Homo sapiens EMB – Embigin

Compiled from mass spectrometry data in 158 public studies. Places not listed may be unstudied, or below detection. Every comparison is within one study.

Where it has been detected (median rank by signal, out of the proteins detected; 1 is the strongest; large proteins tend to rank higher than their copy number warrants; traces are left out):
- soleus muscle [rank 500 of 5800 (1 study)]
- MUTZ-3 cells [rank 1200 of 4200 (1 study)]
- 3D bone model [rank 1400 of 3300 (1 study)]
- blood neutrophils [rank 1800 of 3900 (8 studies, middle half 1300 to 2000)]
- CD4+ CAR-T cells [rank 2000 of 5100 (1 study)]
- neutrophils [rank 1700 of 2900 (5 studies, 660 to 1900)]
- jejunal enterocytes [rank 2400 of 6200 (1 study)]
- THP-1 macrophages [rank 2500 of 6300 (2 studies, 1900 to 3100)]
- THP-1 macrophages (Homo sapiens with Vaccinia virus) [rank 2700 of 7200 (1 study)]
- H441 cells [rank 2400 of 5500 (2 studies, 990 to 3700)]
- ARPE-19 cells [rank 2900 of 8300 (1 study)]
- cancer-associated fibroblasts [rank 2600 of 6400 (1 study)]
- low-density neutrophils [rank 1800 of 3100 (1 study)]
- sputum [rank 1800 of 2600 (1 study)]
- vertebra [rank 2700 of 5700 (1 study)]
- jejunal mucosa [rank 3000 of 6400 (1 study)]
- EGI-1 cells [rank 2800 of 5800 (1 study)]
- T cells [rank 2700 of 5300 (2 studies, 2500 to 2900)]
- vertebra bone marrow [rank 2800 of 5400 (1 study)]
- THP-1 cells [rank 3000 of 5900 (6 studies, 2300 to 3600)]
- HMy2.C1R cells [rank 3400 of 7700 (1 study)]
- synovial membrane [rank 3300 of 7000 (1 study)]
- OKF6/TERT1 cells [rank 2600 of 4100 (1 study)]
- THP-1 cells (Homo sapiens with Semliki Forest virus) [rank 2900 of 4900 (1 study)]
- U1 cells (Homo sapiens with Human immunodeficiency virus 1) [rank 3300 of 6400 (1 study)]
- pancreatic cancer cells [rank 2600 of 4000 (1 study)]
- AML cells [rank 3200 of 6000 (1 study)]
- monocyte-derived mature dendritic cells (Homo sapiens with Human alphaherpesvirus 2) [rank 2600 of 3800 (1 study)]
- N/TERT-1 keratinocytes [rank 3600 of 6900 (1 study)]
- CD8+ CAR-T cells [rank 3400 of 6400 (1 study)]
- HAP1 cells [rank 3700 of 7100 (1 study)]
- CD4+ T cells [rank 3800 of 7700 (2 studies, 2400 to 5200)]
- Kasumi-1 cells [rank 3000 of 4500 (1 study)]
- iPSC-derived microglia [rank 3600 of 6500 (1 study)]
- pleura [rank 3400 of 5500 (1 study)]
- SUM159PT cells [rank 3900 of 7200 (1 study)]
- peripheral blood mononuclear cells [rank 3600 of 6300 (3 studies, 3500 to 4400)]
- MV4-11 cells [rank 4200 of 8400 (2 studies, 2200 to 6300)]
- OCI-AML2 cells [rank 3100 of 4400 (1 study)]
- HL-60 cells [rank 3200 of 4800 (2 studies, 2600 to 3800)]
- pelvis [rank 3400 of 5400 (1 study)]
- HEL cells [rank 3500 of 5500 (1 study)]
- Flp-In T-REx 293 cells [rank 4300 of 8300 (1 study)]
- A549 cells (Homo sapiens with Influenza A virus) [rank 4400 of 8600 (1 study)]
- testis [rank 3600 of 5700 (1 study)]
- SEM cells [rank 4300 of 8100 (1 study)]
- skull [rank 3500 of 5100 (1 study)]
- OCI-Ly1 cells [rank 4300 of 7900 (1 study)]
- pelvis bone marrow [rank 3600 of 5500 (1 study)]
- RKO cells [rank 4100 of 7000 (1 study)]
- U2OS cells [rank 4200 of 7200 (4 studies, 2900 to 4800)]
- U-937 cells [rank 3900 of 6100 (4 studies, 1800 to 4700)]
- Jurkat cells [rank 4400 of 7500 (5 studies, 3300 to 5900)]
- embryonic stem cells [rank 4800 of 9200 (2 studies, 4100 to 5600)]
- cancer cell lines [rank 4300 of 7300 (1 study)]
- induced pluripotent stem cells [rank 4700 of 8800 (2 studies, 4400 to 5000)]
- heart left ventricle [rank 4200 of 6800 (2 studies, 2800 to 5600)]
- KG-1 cells [rank 3900 of 6000 (1 study)]
- embryoid bodies [rank 5000 of 9500 (1 study)]
- monocyte-derived macrophages [rank 3900 of 5700 (2 studies, 3800 to 3900)]
- MCF10A cells [rank 4700 of 8300 (2 studies)]
- HEK293 cells [rank 4400 of 7200 (10 studies, middle half 3100 to 4800)]
- RS4;11 cells [rank 4000 of 5800 (1 study)]
- Calu-3 cells (Homo sapiens with Severe acute respiratory syndrome coronavirus 2) [rank 4500 of 7500 (2 studies, 4200 to 4800)]
- OCI-AML5 cells [rank 4000 of 5900 (1 study)]
- Ramos cells [rank 4300 of 6600 (1 study)]
- foreskin fibroblasts [rank 5000 of 8800 (1 study)]
- A431 cells [rank 4700 of 8000 (2 studies, 4300 to 5100)]
- BT-549 cells [rank 4600 of 7500 (1 study)]
- PLB-985 cells [rank 4100 of 5900 (1 study)]
- bone marrow plasma cells [rank 4100 of 5900 (1 study)]
- Mono-Mac-6 cells [rank 4100 of 6000 (1 study)]
- MEG-01 cells [rank 4600 of 7400 (1 study)]
- HEK293T cells [rank 5300 of 9600 (3 studies, 4400 to 5700)]
- MOLM-13 cells [rank 4700 of 7600 (2 studies, 4000 to 5500)]
- PEO1 cells [rank 4300 of 6300 (1 study)]
- SH-SY5Y cells [rank 5100 of 8400 (1 study)]
- MM.1S cells [rank 4700 of 7100 (2 studies, 3800 to 5500)]
- RC-K8 cells [rank 5000 of 7800 (1 study)]
- SK-MEL-2 cells [rank 5100 of 8000 (1 study)]
- T-ALL cells [rank 4900 of 7500 (1 study)]
- HEK293 Flp-In cells [rank 5200 of 8400 (1 study)]
- leukemic stem/progenitor cells [rank 5000 of 7800 (1 study)]
- NCI-H2030 cells [rank 5100 of 7900 (1 study)]
- SK-MEL-147 cells [rank 5100 of 8000 (1 study)]
- NCI-H929 cells [rank 5300 of 8500 (1 study)]
- SU.86.86 cells [rank 5200 of 7900 (1 study)]
- mesenchymal stem cells [rank 5100 of 7500 (1 study)]
- T-REx-293 cells [rank 5600 of 8900 (1 study)]
- SK-MEL-28 cells [rank 6300 of 11000 (1 study)]
- iPSC-derived macrophages [rank 5900 of 9100 (1 study)]
- NALM-6 cells [rank 5600 of 8100 (1 study)]
- MCF7 cells [rank 6000 of 8600 (1 study)]
- NCI-H660 cells [rank 6300 of 9500 (1 study)]
- PSN1 cells [rank 6200 of 8900 (1 study)]

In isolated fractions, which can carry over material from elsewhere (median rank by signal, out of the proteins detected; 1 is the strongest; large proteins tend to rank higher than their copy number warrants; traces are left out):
- BEL-1 cells, cell surface [rank 62 of 2300 (1 study)]
- BJAB cells, cell surface [rank 42 of 940 (1 study)]
- THP-1 cells, cell surface [rank 34 of 540 (1 study)]
- KOPN-8 cells, cell surface [rank 78 of 2100 (1 study)]
- SEM cells, cell surface [rank 92 of 2400 (1 study)]
- B-ALL cell lines, cell surface [rank 61 of 750 (1 study)]
- SUP-B15 cells, cell surface [rank 120 of 2300 (1 study)]
- REH cells, cell surface [rank 170 of 2300 (1 study)]
- B cells, cell surface [rank 69 of 380 (1 study)]
- TOM-1 cells, cell surface [rank 180 of 2300 (1 study)]
- B cells, cell surface (Homo sapiens with Human gammaherpesvirus 4) [rank 90 of 410 (1 study)]
- HaCaT cells, cell surface [rank 150 of 1100 (1 study)]
- monocytes, cell surface [rank 110 of 500 (1 study)]
- RS4;11 cells, cell surface [rank 250 of 2600 (1 study)]
- myeloma plasma cells, cell surface [rank 230 of 2000 (1 study)]
- plasma cells, cell surface [rank 350 of 3500 (1 study)]
- N/TERT keratinocytes, cell surface [rank 320 of 2800 (1 study)]
- OVCAR-8 cells, cell surface [rank 230 of 1300 (1 study)]
- ARH-77 cells, cell surface [rank 310 of 2500 (1 study)]
- BV-173 cells, cell surface [rank 330 of 2500 (1 study)]
- MM.1S cells, cell surface [rank 370 of 2900 (1 study)]
- T128 cells, cell surface [rank 380 of 2800 (1 study)]
- myeloma cell lines, cell surface [rank 260 of 850 (1 study)]
- EBV B lymphoblastoid cells, cell surface [rank 470 of 2700 (1 study)]
- RPMI 8226 cells, cell surface [rank 500 of 2900 (2 studies, 420 to 570)]
- MOLM-14 cells, extracellular vesicles [rank 500 of 2800 (1 study)]
- PANC-1 cells, extracellular vesicles [rank 650 of 2500 (1 study)]
- AMO-1 cells, cell surface [rank 780 of 3400 (1 study)]
- ARPE-19 cells, early endosomes [rank 720 of 2600 (1 study)]
- LAPC-4 cells, extracellular vesicles [rank 1100 of 5600 (1 study)]
- L363 cells, cell surface [rank 820 of 3000 (1 study)]
- pancreatic cancer cell lines, cell surface [rank 960 of 3600 (1 study)]
- Jurkat cells, extracellular vesicles [rank 1200 of 4600 (1 study)]

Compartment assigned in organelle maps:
- plasma membrane [Flp-In 293 cells, U2OS cells, HCC827 cells, NCI-H322 cells, HEK293 cells, THP-1 cells, A549 cells]

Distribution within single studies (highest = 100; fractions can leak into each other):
- pleura cancer cell lines 100, haematopoietic and lymphoid cancer cell lines 96, upper aerodigestive tract cancer cell lines 89, urinary tract cancer cells 69, down to biliary tract cancer cell lines 8
- MCF7 cells 100, SK-BR-3 cells 94, BT-549 cells 86, HCC1187 cells 83, down to HCC70 cells 35
- HCC38 cells 100, MCF7 cells 49, MDA-MB-157 cells 45, SUM149PT cells 36, down to BT-20 cells 21
- HCC1937 cells 100, BT-549 cells 47, HCC1599 cells 26, SUM185PE cells 22, down to HCC2157 cells 9
- SEM cells cell surface 100, BEL-1 cells cell surface 92, KOPN-8 cells cell surface 85, SUP-B15 cells cell surface 66, down to EBV B lymphoblastoid cells cell surface 12
- COG-LL-319h cells 100, TALL-104 cells 95, COG-LL-402h cells 76, MHH-CALL-3 cells 75, down to HPB-ALL cells 26

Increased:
- gemcitabine (20 nM, 24 h) vs untreated, in human A375 melanoma cells: 1.5× (n=3)
- vemurafenib (24 h) vs untreated, in human A375 melanoma cells: 1.7× (n=3)
- TWS119 (7 µmol/L) vs DMSO, in chronically stimulated human primary CD8+ T cells expanded in culture: 2.1× (n=3)
- LIN28B siRNA vs non-targeting control siRNA, in human Daoy medulloblastoma cells: 1.5× (n=3)
- cysteine-free medium vs complete medium (24 h), in human HEK293T cells: 1.6× (n=4)
- FAM134A/B/C, TEX264 and CCPG1 quintuple knockout vs wild type, in day-12 induced neurons derived from human H9 embryonic stem cells: 1.3× (n=3)
- apical-out suspension culture vs Matrigel culture, both in differentiation medium for 6 days, in human jejunal enteroids derived from adult stem cells: 2.1× (n=4)
- interleukin-4 (M2a polarisation) vs M-CSF-only control, in surface proteins of human monocyte-derived macrophages differentiated in culture from CD14+ blood monocytes: 2.4× (n=2)
- M2a (M-CSF, then IL-4 and IL-13) vs M1 (GM-CSF, then LPS and IFN-γ), in primary human monocyte-derived macrophages differentiated in vitro from blood CD14+ monocytes: quantified only in M2a (n=4)
- M2c (M-CSF, then IL-10) vs M1 (GM-CSF, then LPS and IFN-γ), in primary human monocyte-derived macrophages differentiated in vitro from blood CD14+ monocytes: quantified only in M2c (n=4)
- RMC-7977 (168 h) vs DMSO, in human PANC-1 pancreatic cancer cells: 2.1× (n=3)
- differentiation for 10 days vs undifferentiated, wild type, in human SH-SY5Y neuroblastoma cells: 3.1× (n=3)
- EZH2 inhibitor vs DMSO, in human SU-DHL-6 diffuse large B cell lymphoma cells: 1.6× (n=4)
- DOT1L inhibitor plus EZH2 inhibitor vs DMSO, in human SU-DHL-6 diffuse large B cell lymphoma cells: 1.8× (n=4)
- MVA infection (12 h) vs mock-infected (12 h), in PMA-differentiated human THP-1 macrophages: 1.9× (n=2)
- MVA infection with cytosine arabinoside (12 h) vs mock-infected (12 h), in PMA-differentiated human THP-1 macrophages: 1.8× (n=2)

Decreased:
- day 2 vs day 0 of neuronal differentiation, in H9 human embryonic stem cells differentiating into induced neurons by NGN2 induction: 1.5× (n=2)
- day 4 vs day 0 of neuronal differentiation, in H9 human embryonic stem cells differentiating into induced neurons by NGN2 induction: 2.2× (n=2)
- day 6 vs day 0 of neuronal differentiation, in H9 human embryonic stem cells differentiating into induced neurons by NGN2 induction: 2.6× (n=2)
- day 8 vs day 0 of neuronal differentiation, in H9 human embryonic stem cells differentiating into induced neurons by NGN2 induction: 3.2× (n=2); this study has 2 more such comparisons
- day 3 of neuronal differentiation vs undifferentiated iPSCs, in human KOLF2.1J iPSCs differentiated into neurons in culture: 2× (n=5)
- day 7 of neuronal differentiation vs undifferentiated iPSCs, in human KOLF2.1J iPSCs differentiated into neurons in culture: quantified only in day 0 (n=5)
- day 10 of neuronal differentiation vs undifferentiated iPSCs, in human KOLF2.1J iPSCs differentiated into neurons in culture: quantified only in day 0 (n=5)
- day 28 of neuronal differentiation vs undifferentiated iPSCs, in human KOLF2.1J iPSCs differentiated into neurons in culture: quantified only in day 0 (n=5)
- differentiation day 1 (24 h) vs proliferating myoblasts (day -1), in immortalized human KM155C25 skeletal muscle satellite cells: 1.4× (n=3)
- differentiation day 2 (48 h) vs proliferating myoblasts (day -1), in immortalized human KM155C25 skeletal muscle satellite cells: 1.8× (n=3)
- differentiation day 3 (72 h) vs proliferating myoblasts (day -1), in immortalized human KM155C25 skeletal muscle satellite cells: 2.1× (n=3)
- differentiation day 4 (96 h) vs proliferating myoblasts (day -1), in immortalized human KM155C25 skeletal muscle satellite cells: 2.3× (n=3)
- LNCaP prostate cancer cells vs benign RWPE-1 cells, both in MEM, in human LNCaP prostate cancer cells vs human RWPE-1 benign prostate epithelial cells: 3.1× (n=3)
- squamous cell carcinoma vs adenocarcinoma, in early-stage non-small cell lung cancer tumours: 1.4× (n=32)
- large cell neuroendocrine carcinoma vs adenocarcinoma, in early-stage non-small cell lung cancer tumours: 1.6× (n=10)
- 100 nM crenolanib vs DMSO control, in human MOLM-14 acute myeloid leukemia cells: 1.3× (n=3)
- interferon gamma (M1 polarisation) vs M-CSF-only control, in surface proteins of human monocyte-derived macrophages differentiated in culture from CD14+ blood monocytes: 1.9× (n=2)
- PC3 prostate cancer cells vs benign RWPE-1 cells, both in MEM, in human PC3 prostate cancer cells vs human RWPE-1 benign prostate epithelial cells: quantified only in RWPE-1 MEM (n=3)
- β-boswellic acid (50 µM, 48 h) vs untreated, in human PC-3 prostate cancer cells: 1.5× (n=3)
- palbociclib alone (enlarged) vs palbociclib plus Torin1 for 6 days, in human RPE1 cells arrested in G1 with palbociclib: 1.4× (n=3)
- KSFM vs MEM culture medium in RWPE-1 cells, in human RWPE-1 benign prostate epithelial cells: 1.6× (n=3)
- PMA-differentiated M0 macrophages vs undifferentiated THP-1 monocytes, in PMA-differentiated human THP-1 macrophages vs human THP-1 cells: 3.6× (n=3)

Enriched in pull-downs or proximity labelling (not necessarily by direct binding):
- biotinylated glycoproteins vs non-biotinylated background, parental cells, in cell surface of human 293T cells: 120× (n=4)
- biotinylated glycoproteins vs non-biotinylated background, TECPR2 mutant cells, in cell surface of human 293T cells: 150× (n=4)
- Ac4GalNAz-labelled pull-down vs vehicle (DMSO) pull-down, in streptavidin pull-downs of newly synthesized extracellular matrix proteins from human NCI-H358 lung carcinoma cells grown in decellularized rat lung scaffolds: 7.2× (n=3)

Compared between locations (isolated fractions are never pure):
- cancer-associated fibroblasts vs cancer cell lines, in Homo sapiens: 5.7× higher (n=3)
- membrane/organelle fraction vs cytosol, resting cells, in Homo sapiens CD4+ T cells: 3.4× higher (n=3)
- foreskin fibroblasts vs HS980 embryonic stem cells, in Homo sapiens: 1.4× lower (n=3)
- 30,000 g pellet vs 10,000 g pellet, in extracellular vesicles from conditioned medium of human Jurkat cells: 2.1× higher (n=3)
- 100,000 g pellet vs 10,000 g pellet, in extracellular vesicles from conditioned medium of human Jurkat cells: 2.7× higher (n=3)
- RS4;11 B-ALL cells vs EBV B lymphoblastoid cells, in Homo sapiens cell surface: 2.1× higher (n=3)

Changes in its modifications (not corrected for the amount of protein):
- S306 phosphorylation (Q6PCB8): 30 min anti-IgM stimulation vs unstimulated, both with DMSO solvent, in human BL-2 Burkitt lymphoma cells: 1.9× higher (n=2)
- S309 phosphorylation (Q6PCB8): 30 min anti-IgM stimulation vs unstimulated, both with DMSO solvent, in human BL-2 Burkitt lymphoma cells: 1.6× higher (n=2)
- S324 phosphorylation (Q6PCB8): vvDD-IL2 vaccinia virus infection vs mock, in human PANC-1 pancreatic carcinoma cells: 2.5× higher (n=4)